**Danio rerio si:dkey-191g9.5, Si:dkey-191g9.5 [B8JK90]**

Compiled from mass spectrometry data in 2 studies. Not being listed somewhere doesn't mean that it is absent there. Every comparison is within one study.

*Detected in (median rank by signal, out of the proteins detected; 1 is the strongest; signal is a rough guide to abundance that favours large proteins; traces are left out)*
* eye [rank 610 of 2700 (1 study)]
* larva [rank 3700 of 6000 (1 study)]

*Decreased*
* bbs1 knockout vs wild type [whole eyes of adult zebrafish]: 2.4× (n=4)